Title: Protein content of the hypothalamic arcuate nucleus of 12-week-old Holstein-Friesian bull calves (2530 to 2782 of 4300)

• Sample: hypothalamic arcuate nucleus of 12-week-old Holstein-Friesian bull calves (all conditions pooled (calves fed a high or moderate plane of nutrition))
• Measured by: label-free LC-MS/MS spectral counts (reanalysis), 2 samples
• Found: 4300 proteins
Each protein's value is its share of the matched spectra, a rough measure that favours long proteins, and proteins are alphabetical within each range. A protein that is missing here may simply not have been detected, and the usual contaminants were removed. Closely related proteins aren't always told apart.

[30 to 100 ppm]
gene	protein name
ACE	Angiotensin-converting enzyme
ACSS2	Propionate--CoA ligase
ACYP1	Acylphosphatase-1
ADIPOQ	Adiponectin
ADK	Adenosine kinase
AGA	N(4)-(Beta-N-acetylglucosaminyl)-L-asparaginase
AIDA	Axin interactor, dorsalization-associated protein
AMT	Aminomethyltransferase, mitochondrial
ANKLE2	Ankyrin repeat and LEM domain-containing protein 2
ANKRD29	Ankyrin repeat domain 29
AP1S2	AP-1 complex subunit sigma-2
AP3S1	AP-3 complex subunit sigma-1
ARFIP2	Arfaptin-2
ARHGAP12	Rho GTPase activating protein 12
ARL1	ADP-ribosylation factor-like protein 1
ARL2BP	ADP-ribosylation factor-like protein 2-binding protein
ARPIN	Arpin
ATP5F1D	ATP synthase F(1) complex subunit delta, mitochondrial
ATP6V1F	V-type proton ATPase subunit F
BANF1	Barrier-to-autointegration factor
BOLA-DRA	Major histocompatibility complex, class II, DR alpha
BPGM	Bisphosphoglycerate mutase
BREH1	Carboxylic ester hydrolase
CBL	E3 ubiquitin-protein ligase CBL
CCDC50	Coiled-coil domain containing 50
CCDC91	Coiled-coil domain containing 91
CD151	CD151 antigen
CD200	CD200 molecule
CD99L2	CD99 antigen-like protein 2
CDC37L1	Hsp90 co-chaperone Cdc37-like 1
CDH1	Cadherin-1
CDK11B	cyclin-dependent kinase
CDK5	Cyclin-dependent kinase 5
CELF1	CUGBP Elav-like family member 1
CHERP	Calcium homeostasis endoplasmic reticulum protein
CHKB	Ethanolamine kinase
CHMP3	Charged multivesicular body protein 3
CNNM3	Metal transporter
CNTFR	Ciliary neurotrophic factor receptor subunit alpha
COL6A2	Collagen alpha-2(VI) chain
COMMD2	COMM domain containing 2
COMMD9	COMM domain-containing protein 9
COPS8	COP9 signalosome complex subunit 8
COQ3	Ubiquinone biosynthesis O-methyltransferase, mitochondrial
COX6C	Cytochrome c oxidase subunit 6C
CPNE2	Copine-2
CTSA	Lysosomal protective protein
CYB5B	Cytochrome b5 type B
CYCS	Cytochrome c
DENND10	DENN domain containing 10
DHFR	Dihydrofolate reductase
DHX29	ATP-dependent RNA helicase DHX29
DHX30	ATP-dependent RNA helicase DHX30
DIP2C	Disco interacting C
DIRAS1	DIRAS family GTPase 1
DNAJC11	DnaJ homolog subfamily C member 11
DNAJC19	Mitochondrial import inner membrane translocase subunit TIM14
DNAJC7	DnaJ homolog subfamily C member 7
DNAJC9	DnaJ homolog subfamily C member 9
DUSP3	Dual specificity protein phosphatase
EEF1E1	Eukaryotic translation elongation factor 1 epsilon-1
EFL1	Elongation factor-like GTPase 1
EFNB1	Ephrin-B1
ENPP5	Ectonucleotide pyrophosphatase/phosphodiesterase family member 5
EPDR1	Mammalian ependymin-related protein 1
ERAP2	Endoplasmic reticulum aminopeptidase 2
ERLEC1	Endoplasmic reticulum lectin
EXOC5	Exocyst complex component 5
FAM120C	Family with sequence similarity 120 member C
FAM234A	Protein FAM234A
FAM98C	Family with sequence similarity 98 member C
FER	Tyrosine-protein kinase
FKBP11	Peptidyl-prolyl cis-trans isomerase FKBP11
FKBP2	Peptidyl-prolyl cis-trans isomerase FKBP2
FKBP9	Peptidyl-prolyl cis-trans isomerase FKBP9
FN3K	protein-ribulosamine 3-kinase
FTO	Alpha-ketoglutarate-dependent dioxygenase FTO
FUCA1	Tissue alpha-L-fucosidase
GALE	UDP-glucose 4-epimerase
GCLM	Glutamate--cysteine ligase regulatory subunit
GHITM	Growth hormone inducible transmembrane protein
GLIPR2	Golgi-associated plant pathogenesis-related protein 1
GOLPH3L	Golgi phosphoprotein 3-like
GOPC	Golgi-associated PDZ and coiled-coil motif-containing protein
GRHPR	Glyoxylate reductase/hydroxypyruvate reductase
GSTK1	Glutathione S-transferase kappa
GTPBP1	GTP-binding protein 1
GYS1	Glycogen [starch] synthase, muscle
HEXB	Beta-hexosaminidase
HNRNPDL	Heterogeneous nuclear ribonucleoprotein D-like
HYCC2	Hyccin PI4KA lipid kinase complex subunit 2
IBA57	Iron-sulfur cluster assembly factor IBA57, mitochondrial
IDI1	Isopentenyl-diphosphate Delta-isomerase 1
IFI44	Interferon induced protein 44
IFI44L	Interferon-induced protein 44-like
IFIT5	Interferon-induced protein with tetratricopeptide repeats 5
IGFBP5	Insulin-like growth factor-binding protein 5
INPP5B	Type II inositol 1,4,5-trisphosphate 5-phosphatase
IPO11	Importin-11
IPO8	Importin 8
IRAG1	Inositol 1,4,5-triphosphate receptor associated 1
ITGA7	Integrin alpha-7
ITGB4	Integrin beta
ITPA	Inosine triphosphate pyrophosphatase
JAK1	Tyrosine-protein kinase
KATNB1	Katanin p80 WD40 repeat-containing subunit B1
KAZN	Kazrin, periplakin interacting protein
KIFAP3	Kinesin associated protein 3
LARP7	La-related protein 7
LIMS1	LIM and senescent cell antigen-like-containing domain protein 1
LMOD1	Leiomodin-1
LOC534181	5'-nucleotidase
LOC618737	Bone marrow stromal antigen 2
LRSAM1	Leucine rich repeat and sterile alpha motif containing 1
LSS	Lanosterol synthase
MAP2K6	Dual specificity mitogen-activated protein kinase kinase 6
MAP7	Microtubule associated protein 7
MAPDA	N6-Methyl-AMP deaminase
MAT2B	Methionine adenosyltransferase 2 subunit beta
MBNL1	Muscleblind like splicing regulator 1
MICOS13	MICOS complex subunit MIC13
MPPED2	Metallophosphoesterase MPPED2
MRPL12	Large ribosomal subunit protein bL12m
MTX1	Metaxin-1
MYCBP	c-Myc-binding protein
MYCBP2	E3 ubiquitin-protein ligase MYCBP2
NAA10	N-alpha-acetyltransferase 10
NAALAD2	N-acetylated-alpha-linked acidic dipeptidase 2
NACAD	NAC alpha domain containing
NCKIPSD	NCK interacting protein with SH3 domain
NDRG4	NDRG family member 4
NDUFA5	NADH dehydrogenase [ubiquinone] 1 alpha subcomplex subunit 5
NDUFAF7	Protein arginine methyltransferase NDUFAF7, mitochondrial
NECTIN2	Nectin cell adhesion molecule 2
NFU1	NFU1 iron-sulfur cluster scaffold homolog, mitochondrial
NIT1	Deaminated glutathione amidase
NPEPL1	Probable aminopeptidase NPEPL1
NUP205	Nucleoporin 205
NUP98	Nuclear pore complex protein Nup98-Nup96
NXN	Nucleoredoxin
OSBPL8	Oxysterol-binding protein
PABPN1	Polyadenylate-binding protein 2
PALD1	Paladin
PARS2	Probable proline--tRNA ligase, mitochondrial
PCYT1A	choline-phosphate cytidylyltransferase
PHYH	Phytanoyl-CoA dioxygenase, peroxisomal
PKP2	Plakophilin-2
PNPO	Pyridoxine-5'-phosphate oxidase
POGLUT1	Protein O-glucosyltransferase 1
POGLUT3	Protein O-glucosyltransferase 3
POLR1C	DNA-directed RNA polymerases I and III subunit RPAC1
POLR2C	DNA-directed RNA polymerase II subunit RPB3
PPM1F	Protein phosphatase 1F
PPP6C	Serine/threonine-protein phosphatase
PRAF2	PRA1 family protein 2
PRCP	Lysosomal Pro-X carboxypeptidase
PRKCB	Protein kinase C beta type
PRNP	Major prion protein
PRP4K	Serine/threonine-protein kinase PRP4 homolog
PRPF31	U4/U6 small nuclear ribonucleoprotein Prp31
PRRC1	Protein PRRC1
PSMD10	26S proteasome non-ATPase regulatory subunit 10
PSMG2	Proteasome assembly chaperone 2
PYM1	Partner of Y14 and mago
RAB24	Ras-related protein Rab-24
RAB27A	small monomeric GTPase
RAB27B	Ras-related protein Rab-27B
RAB31	RAB31, member RAS onco family
RAB6B	Ras-related protein Rab-6B
RALGAPB	Ral GTPase activating protein non-catalytic subunit beta
RALY	RALY heteroous nuclear ribonucleoprotein
RAP1GAP2	RAP1 GTPase activating protein 2
RBM12B	RNA binding motif protein 12B
RBM39	RNA binding motif protein 39
RGS7	Regulator of G-protein signaling 7
RIMOC1	RAB7A interacting MON1-CCZ1 complex subunit 1
RNF123	E3 ubiquitin-protein ligase RNF123
RNF214	Ring finger protein 214
ROBO1	Roundabout guidance receptor 1
ROGDI	Protein rogdi homolog
RPL11	Large ribosomal subunit protein uL5
RPL18	Large ribosomal subunit protein eL18
RPL19	Large ribosomal subunit protein eL19
RPL24	Large ribosomal subunit protein eL24
RPL27	Large ribosomal subunit protein eL27
RPL36	Large ribosomal subunit protein eL36
RPS25	Small ribosomal subunit protein eS25
SARS2	Serine--tRNA ligase, mitochondrial
SCARA5	Scavenger receptor class A member 5
SCFD2	Sec1 family domain containing 2
SCN9A	Sodium channel protein
SCO1	Protein SCO1 homolog, mitochondrial
SCYL2	SCY1-like protein 2
SDC2	Syndecan-2
SDC3	Syndecan
SDCBP	Syndecan binding protein
SDHD	Succinate dehydrogenase [ubiquinone] cytochrome b small subunit, mitochondrial
SEL1L	Protein sel-1 homolog 1
SERPINB5	Serpin B5
SETD3	protein-histidine N-methyltransferase
SH3BP1	SH3 domain binding protein 1
SLC12A5	Solute carrier family 12 member 5
SLC2A1	Solute carrier family 2, facilitated glucose transporter member 1
SLMAP	Sarcolemmal membrane-associated protein
SNPH	Syntaphilin
SNRNP40	U5 small nuclear ribonucleoprotein 40 kDa protein
SNRPF	Small nuclear ribonucleoprotein F
SPARC	SPARC
SPART	Spartin
SPECC1L	Cytospin-A
SPON1	Spondin-1
SPP2	Secreted phosphoprotein 24
SPR	Sepiapterin reductase
SRA1	Steroid receptor RNA activator 1
SRM	Spermidine synthase
STAM2	Signal transducing adaptor molecule 2
STAMBP	STAM-binding protein
STX6	STX6 protein
SVIP	Small VCP/p97-interacting protein
SVOP	Synaptic vesicle 2-related protein
SYAP1	Synapse-associated protein 1
TAC1	Protachykinin-1
TACC2	Transforming acidic coiled-coil containing protein 2
TAPBP	TAP binding protein
TBC1D17	TBC1 domain family member 17
TBCC	Tubulin-specific chaperone C
TFCP2	Transcription factor CP2
TIMM50	Mitochondrial import inner membrane translocase subunit TIM50
TIMM9	Mitochondrial import inner membrane translocase subunit Tim9
TMEM163	Transmembrane protein 163
TMEM263	Transmembrane protein 263
TP53RK	non-specific serine/threonine protein kinase
TPP1	Tripeptidyl-peptidase 1
TSN	Translin
TSNARE1	t-SNARE domain containing 1
U2AF1	Splicing factor U2AF 35 kDa subunit
UBE2L3	Ubiquitin-conjugating enzyme E2 L3
UBL4A	Ubiquitin-like protein 4A
UBTF	Nucleolar transcription factor 1
UCK1	Uridine-cytidine kinase 1
UQCRFS1	Cytochrome b-c1 complex subunit Rieske, mitochondrial
UROD	Uroporphyrinogen decarboxylase
USE1	Vesicle transport protein USE1
VPS33A	Vacuolar protein sorting-associated protein 33A
VPS4A	vesicle-fusing ATPase
VWA2	von Willebrand factor A domain-containing protein 2
WDR35	WD repeat-containing protein 35
WDR5	WD repeat-containing protein 5
WIPI2	WD repeat domain phosphoinositide-interacting protein 2
WNK2	non-specific serine/threonine protein kinase
XPOT	Exportin-T
ZNF259	Zinc finger protein ZPR1
ZRANB2	Zinc finger Ran-binding domain-containing protein 2